# Danio rerio tnnt2e Novel slow skeletal troponin T family protein

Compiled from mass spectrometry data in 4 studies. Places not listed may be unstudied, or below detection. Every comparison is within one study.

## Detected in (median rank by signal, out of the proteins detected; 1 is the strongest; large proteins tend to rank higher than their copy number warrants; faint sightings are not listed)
larval trunk; #360 of 5700 (1 study)
larva; #2000 of 6000 (1 study)
embryo; #2500 of 7700 (1 study)

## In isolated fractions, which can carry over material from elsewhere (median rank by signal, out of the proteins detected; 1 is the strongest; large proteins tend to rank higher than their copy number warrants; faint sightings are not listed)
skeletal muscle, mitochondria; #310 of 1100 (1 study)